Oryza sativa Os01g0753100 NOGO-interacting mitochondrial protein

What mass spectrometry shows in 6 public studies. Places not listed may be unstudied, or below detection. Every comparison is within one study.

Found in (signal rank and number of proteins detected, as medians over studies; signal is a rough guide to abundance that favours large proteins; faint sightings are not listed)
leaf — no. 990 of 7700 (4 studies, 870 to 1500)
seedling — no. 1100 of 4200 (1 study)
cultured cells — no. 780 of 1900 (1 study)
seed — no. 1500 of 6000 (1 study)

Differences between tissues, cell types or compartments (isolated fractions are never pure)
Oryza sativa | seed vs leaf | 1.5x lower (n=3)